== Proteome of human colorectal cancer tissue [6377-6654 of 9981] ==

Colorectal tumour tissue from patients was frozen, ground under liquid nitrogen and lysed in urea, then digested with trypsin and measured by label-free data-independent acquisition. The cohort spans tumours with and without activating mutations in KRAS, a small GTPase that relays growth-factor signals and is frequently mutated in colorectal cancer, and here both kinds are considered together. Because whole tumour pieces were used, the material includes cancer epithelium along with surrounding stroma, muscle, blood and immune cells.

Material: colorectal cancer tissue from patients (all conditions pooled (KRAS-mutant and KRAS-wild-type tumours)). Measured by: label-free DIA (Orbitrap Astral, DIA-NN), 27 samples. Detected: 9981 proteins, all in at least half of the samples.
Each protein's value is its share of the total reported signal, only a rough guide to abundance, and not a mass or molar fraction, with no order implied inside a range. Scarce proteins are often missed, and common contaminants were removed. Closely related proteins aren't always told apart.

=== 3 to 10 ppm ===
• AAR2 (Protein AAR2 homolog)
• AASS (Alpha-aminoadipic semialdehyde synthase, mitochondrial)
• ABHD17C (Alpha/beta hydrolase domain-containing protein 17C)
• ADAMTSL4 (ADAMTS-like protein 4)
• ADGRE2 (Adhesion G protein-coupled receptor E2)
• ADHFE1 (Hydroxyacid-oxoacid transhydrogenase, mitochondrial)
• AGA (N(4)-(beta-N-acetylglucosaminyl)-L-asparaginase)
• ANAPC16 (Anaphase-promoting complex subunit 16)
• ANAPC2 (Anaphase-promoting complex subunit 2)
• ANKLE2 (Ankyrin repeat and LEM domain-containing protein 2)
• ARHGAP8 (Rho GTPase-activating protein 8)
• ARSD (Arylsulfatase D)
• ATP11A (Phospholipid-transporting ATPase IH)
• ATP1A2 (Sodium/potassium-transporting ATPase subunit alpha-2)
• BAK1 (Bcl-2 homologous antagonist/killer)
• BBS2 (BBSome complex member BBS2)
• BCAT1 (Branched-chain-amino-acid aminotransferase, cytosolic)
• BCOR (BCL-6 corepressor)
• BCORL1 (BCL-6 corepressor-like protein 1)
• BLTP3B (Bridge-like lipid transfer protein family member 3B)
• BNIP2 (BCL2/adenovirus E1B 19 kDa protein-interacting protein 2)
• BORCS7 (BLOC-1-related complex subunit 7)
• C1orf50 (Uncharacterized protein C1orf50)
• C2orf72 (Uncharacterized protein C2orf72)
• C5orf22 (UPF0489 protein C5orf22)
• CACUL1 (CDK2-associated and cullin domain-containing protein 1)
• CAMKK2 (Calcium/calmodulin-dependent protein kinase kinase 2)
• CBLL1 (E3 ubiquitin-protein ligase Hakai)
• CBX4 (E3 SUMO-protein ligase CBX4)
• CCDC134 (Coiled-coil domain-containing protein 134)
• CCDC137 (Coiled-coil domain-containing protein 137)
• CCPG1 (Cell cycle progression protein 1)
• CD320 (CD320 antigen)
• CDC37L1 (Hsp90 co-chaperone Cdc37-like 1)
• CDK5RAP2 (CDK5 regulatory subunit-associated protein 2)
• CDK7 (Cyclin-dependent kinase 7)
• CDS2 (Phosphatidate cytidylyltransferase 2)
• CDYL (Chromodomain Y-like protein)
• CEP76 (Centrosomal protein of 76 kDa)
• CHD1 (Chromodomain-helicase-DNA-binding protein 1)
• CHST14 (Carbohydrate sulfotransferase 14)
• CLIC3 (Chloride intracellular channel protein 3)
• COL4A6 (Collagen alpha-6(IV) chain)
• COL6A6 (Collagen alpha-6(VI) chain)
• COL8A2 (Collagen alpha-2(VIII) chain)
• COMP (Cartilage oligomeric matrix protein)
• COQ10B (Coenzyme Q-binding protein COQ10 homolog B, mitochondrial)
• CRYBG3 (Very large A-kinase anchor protein)
• CYB5R4 (Cytochrome b5 reductase 4)
• CYP4F11 (Cytochrome P450 4F11)
• CYRIA (CYFIP-related Rac1 interactor A)
• DAB2IP (Disabled homolog 2-interacting protein)
• DAPP1 (Dual adapter for phosphotyrosine and 3-phosphotyrosine and 3-phosphoinositide)
• DCLK1 (Serine/threonine-protein kinase DCLK1)
• DCTN6 (Dynactin subunit 6)
• DESI1 (Desumoylating isopeptidase 1)
• DGKZ (Diacylglycerol kinase zeta)
• DHRS9 (Dehydrogenase/reductase SDR family member 9)
• DICER1 (Endoribonuclease Dicer)
• DIP2A (Disco-interacting protein 2 homolog A)
• DNAJB14 (DnaJ homolog subfamily B member 14)
• DPH2 (2-(3-amino-3-carboxypropyl)histidine synthase subunit 2)
• DUS3L (tRNA-dihydrouridine(47) synthase [NAD(P)(+)]-like)
• DVL1 (Segment polarity protein dishevelled homolog DVL-1)
• E2F4 (Transcription factor E2F4)
• EFNA1 (Ephrin-A1)
• ELOVL5 (Very long chain fatty acid elongase 5)
• EOGT (EGF domain-specific O-linked N-acetylglucosamine transferase)
• ERCC2 (General transcription and DNA repair factor IIH helicase subunit XPD)
• ERCC5 (DNA excision repair protein ERCC-5)
• ESAM (Endothelial cell-selective adhesion molecule)
• EXPH5 (Exophilin-5)
• EYA3 (Protein phosphatase EYA3)
• FAM3A (Protein FAM3A)
• FAM83E (Protein FAM83E)
• FAR1 (Fatty acyl-CoA reductase 1)
• FARS2 (Phenylalanine--tRNA ligase, mitochondrial)
• FBXO2 (F-box only protein 2)
• FBXO30 (F-box only protein 30)
• FCN3 (Ficolin-3)
• FEZ2 (Fasciculation and elongation protein zeta-2)
• FGR (Tyrosine-protein kinase Fgr)
• FKBP14 (Peptidyl-prolyl cis-trans isomerase FKBP14)
• FNDC1 (Fibronectin type III domain-containing protein 1)
• FPGS (Folylpolyglutamate synthase, mitochondrial)
• FRK (Tyrosine-protein kinase FRK)
• GAS7 (Growth arrest-specific protein 7)
• GFOD1 (Glucose-fructose oxidoreductase domain-containing protein 1)
• GGCX (Vitamin K-dependent gamma-carboxylase)
• GIGYF1 (GRB10-interacting GYF protein 1)
• GPCPD1 (Glycerophosphocholine phosphodiesterase GPCPD1)
• GSTA4 (Glutathione S-transferase A4)
• GTF2H2 (General transcription factor IIH subunit 2)
• GTPBP6 (Putative GTP-binding protein 6)
• GULP1 (PTB domain-containing engulfment adapter protein 1)
• HAPLN3 (Hyaluronan and proteoglycan link protein 3)
• HELZ (Probable helicase with zinc finger domain)
• HLCS (Biotin--protein ligase)
• HLTF (Helicase-like transcription factor)
• HMCN2 (Hemicentin-2)
• HMGN4 (High mobility group nucleosome-binding domain-containing protein 4)
• HPS5 (BLOC-2 complex member HPS5)
• HSD17B6 (17-beta-hydroxysteroid dehydrogenase type 6)
• ICMT (Protein-S-isoprenylcysteine O-methyltransferase)
• IFIH1 (Interferon-induced helicase C domain-containing protein 1)
• IFT74 (Intraflagellar transport protein 74 homolog)
• IGHV3-43 (Immunoglobulin heavy variable 3-43)
• IGHV3-64 (Immunoglobulin heavy variable 3-64)
• IGKV2-40/IGKV2D-40 (Immunoglobulin kappa variable 2-40)
• IGLV9-49 (Immunoglobulin lambda variable 9-49)
• ILRUN (Protein ILRUN)
• INO80 (Chromatin-remodeling ATPase INO80)
• INPP4A (Inositol polyphosphate-4-phosphatase type I A)
• INPP5A (Inositol polyphosphate-5-phosphatase A)
• INPP5K (Inositol polyphosphate 5-phosphatase K)
• INTS2 (Integrator complex subunit 2)
• INTS8 (Integrator complex subunit 8)
• IRF4 (Interferon regulatory factor 4)
• IRS2 (Insulin receptor substrate 2)
• KCTD21 (BTB/POZ domain-containing protein KCTD21)
• KDM3A (Lysine-specific demethylase 3A)
• KIF3B (Kinesin-like protein KIF3B)
• KMT5A (N-lysine methyltransferase KMT5A)
• LDLRAP1 (Low density lipoprotein receptor adapter protein 1)
• LIMK1 (LIM domain kinase 1)
• LLGL1 (Lethal(2) giant larvae protein homolog 1)
• LRATD1 (Protein LRATD1)
• LRP10 (Low-density lipoprotein receptor-related protein 10)
• LZTS1 (Leucine zipper putative tumor suppressor 1)
• MAFG (Transcription factor MafG)
• MALSU1 (Mitochondrial assembly of ribosomal large subunit protein 1)
• MALT1 (Mucosa-associated lymphoid tissue lymphoma translocation protein 1)
• MAP4K4 (Mitogen-activated protein kinase kinase kinase kinase 4)
• MAST2 (Microtubule-associated serine/threonine-protein kinase 2)
• MBD1 (Methyl-CpG-binding domain protein 1)
• MCL1 (Induced myeloid leukemia cell differentiation protein Mcl-1)
• MDN1 (Midasin)
• MED10 (Mediator of RNA polymerase II transcription subunit 10)
• MED14 (Mediator of RNA polymerase II transcription subunit 14)
• MED23 (Mediator of RNA polymerase II transcription subunit 23)
• MED25 (Mediator of RNA polymerase II transcription subunit 25)
• MED31 (Mediator of RNA polymerase II transcription subunit 31)
• METTL16 (RNA N(6)-adenosine-methyltransferase METTL16)
• METTL17 (Ribosome assembly protein METTL17, mitochondrial)
• MME (Neprilysin)
• MMP1 (Interstitial collagenase)
• MMP3 (Stromelysin-1)
• MMP7 (Matrilysin)
• MMRN1 (Multimerin-1)
• MPEG1 (Macrophage-expressed gene 1 protein)
• MPV17 (Mitochondrial inner membrane protein Mpv17)
• MRPL51 (Large ribosomal subunit protein mL51)
• MRPS14 (Small ribosomal subunit protein uS14m)
• MTMR14 (Phosphatidylinositol-3,5-bisphosphate 3-phosphatase MTMR14)
• MTX3 (Metaxin-3)
• NCAPG (Condensin complex subunit 3)
• NCDN (Neurochondrin)
• NCKIPSD (NCK-interacting protein with SH3 domain)
• NCOA7 (Nuclear receptor coactivator 7)
• NME7 (Nucleoside diphosphate kinase homolog 7)
• NMNAT3 (Nicotinamide/nicotinic acid mononucleotide adenylyltransferase 3)
• NOS3 (Nitric oxide synthase 3)
• NR2F2 (COUP transcription factor 2)
• NRBP2 (Nuclear receptor-binding protein 2)
• NSMCE1 (Non-structural maintenance of chromosomes element 1 homolog)
• NT5DC2 (5'-nucleotidase domain-containing protein 2)
• NTN4 (Netrin-4)
• NUP42 (Nucleoporin NUP42)
• ORC4 (Origin recognition complex subunit 4)
• OSBPL5 (Oxysterol-binding protein-related protein 5)
• P3H4 (Endoplasmic reticulum protein SC65)
• PACS2 (Phosphofurin acidic cluster sorting protein 2)
• PALD1 (Paladin)
• PALS2 (Protein PALS2)
• PANK2 (Pantothenate kinase 2, mitochondrial)
• PCNT (Pericentrin)
• PDCD2 (Programmed cell death protein 2)
• PEDS1 (Plasmanylethanolamine desaturase 1)
• PEX6 (Peroxisomal ATPase PEX6)
• PHC3 (Polyhomeotic-like protein 3)
• PIGU (GPI-anchor transamidase component PIGU)
• PITPNC1 (Cytoplasmic phosphatidylinositol transfer protein 1)
• PLEKHA3 (Pleckstrin homology domain-containing family A member 3)
• PLEKHF1 (Pleckstrin homology domain-containing family F member 1)
• PLIN1 (Perilipin-1)
• PLPP3 (Phospholipid phosphatase 3)
• PMF1 (Polyamine-modulated factor 1)
• PNISR (Arginine/serine-rich protein PNISR)
• POLG (DNA polymerase subunit gamma-1)
• POLR2M (DNA-directed RNA polymerase II subunit GRINL1A)
• POP4 (Ribonuclease P protein subunit p29)
• PPP1R37 (Protein phosphatase 1 regulatory subunit 37)
• PRCC (Proline-rich protein PRCC)
• PROM1 (Prominin-1)
• PRPF18 (Pre-mRNA-splicing factor 18)
• PTAR1 (Protein prenyltransferase alpha subunit repeat-containing protein 1)
• PTPMT1 (Phosphatidylglycerophosphatase and protein-tyrosine phosphatase 1)
• PTPN3 (Tyrosine-protein phosphatase non-receptor type 3)
• PTS (6-pyruvoyl tetrahydrobiopterin synthase)
• PXK (PX domain-containing protein kinase-like protein)
• PZP (Pregnancy zone protein)
• RALGAPA2 (Ral GTPase-activating protein subunit alpha-2)
• RANBP9 (Ran-binding protein 9)
• RAP1GAP (Rap1 GTPase-activating protein 1)
• RASSF5 (Ras association domain-containing protein 5)
• RBM34 (RNA-binding protein 34)
• RBP7 (Retinoid-binding protein 7)
• REEP4 (Receptor expression-enhancing protein 4)
• REEP6 (Receptor expression-enhancing protein 6)
• RGL2 (Ral guanine nucleotide dissociation stimulator-like 2)
• RHBDD1 (Rhomboid-related protein 4)
• RHOF (Rho-related GTP-binding protein RhoF)
• RIF1 (Telomere-associated protein RIF1)
• RIN1 (Ras and Rab interactor 1)
• RINT1 (RAD50-interacting protein 1)
• RNASE6 (Ribonuclease K6)
• RPGRIP1L (Protein fantom)
• RPL22L1 (Ribosomal protein eL22-like)
• RPRD1A (Regulation of nuclear pre-mRNA domain-containing protein 1A)
• RPS4Y2 (Small ribosomal subunit protein eS4, Y isoform 2)
• RPS6KA4 (Ribosomal protein S6 kinase alpha-4)
• RREB1 (Ras-responsive element-binding protein 1)
• SARM1 (NAD(+) hydrolase SARM1)
• SCAF1 (Splicing factor, arginine/serine-rich 19)
• SDHAF4 (Succinate dehydrogenase assembly factor 4, mitochondrial)
• SEC14L1 (SEC14-like protein 1)
• SEMA4C (Semaphorin-4C)
• SETMAR (Histone-lysine N-methyltransferase SETMAR)
• SFRP1 (Secreted frizzled-related protein 1)
• SH3PXD2A (SH3 and PX domain-containing protein 2A)
• SIDT2 (SID1 transmembrane family member 2)
• SLC35A3 (UDP-N-acetylglucosamine transporter)
• SLC5A1 (Sodium/glucose cotransporter 1)
• SLCO2A1 (Solute carrier organic anion transporter family member 2A1)
• SMIM8 (Small integral membrane protein 8)
• SMYD3 (Histone-lysine N-methyltransferase SMYD3)
• SNIP1 (Smad nuclear-interacting protein 1)
• SOS1 (Son of sevenless homolog 1)
• SP3 (Transcription factor Sp3)
• SPARCL1 (SPARC-like protein 1)
• SRFBP1 (Serum response factor-binding protein 1)
• STX10 (Syntaxin-10)
• STX19 (Syntaxin-19)
• SUPT20H (Transcription factor SPT20 homolog)
• TAF4 (Transcription initiation factor TFIID subunit 4)
• TAPT1 (Transmembrane anterior posterior transformation protein 1 homolog)
• TARBP2 (RISC-loading complex subunit TARBP2)
• TBC1D10A (TBC1 domain family member 10A)
• TENT5C (Terminal nucleotidyltransferase 5C)
• TGFB1 (Transforming growth factor beta-1 proprotein)
• TLE1 (Transducin-like enhancer protein 1)
• TMEM209 (Transmembrane protein 209)
• TMEM223 (Transmembrane protein 223)
• TMEM62 (Transmembrane protein 62)
• TMEM63B (Mechanosensitive cation channel TMEM63B)
• TMEM97 (Sigma intracellular receptor 2)
• TNS4 (Tensin-4)
• TOMM40L (Mitochondrial import receptor subunit TOM40B)
• TOP1MT (DNA topoisomerase I, mitochondrial)
• TRAPPC11 (Trafficking protein particle complex subunit 11)
• TRAPPC2/TRAPPC2B (Trafficking protein particle complex subunit 2)
• TREX1 (Three-prime repair exonuclease 1)
• TRIM14 (Tripartite motif-containing protein 14)
• TRNAU1AP (tRNA selenocysteine 1-associated protein 1)
• TRPV2 (Transient receptor potential cation channel subfamily V member 2)
• TTC39B (Tetratricopeptide repeat protein 39B)
• TTYH3 (Protein tweety homolog 3)
• TXNDC11 (Thioredoxin domain-containing protein 11)
• UPF3B (Regulator of nonsense transcripts 3B)
• UQCC6 (Ubiquinol-cytochrome c reductase complex assembly factor 6)
• USP9Y (Ubiquitin carboxyl-terminal hydrolase 9Y)
• YPEL5 (Protein yippee-like 5)
• ZDHHC5 (Palmitoyltransferase ZDHHC5)
• ZNF22 (Zinc finger protein 22)
• ZNF3 (Zinc finger protein 3)
• ZNF330 (Zinc finger protein 330)
• ZNF703 (Zinc finger protein 703)
• ZSCAN21 (Zinc finger and SCAN domain-containing protein 21)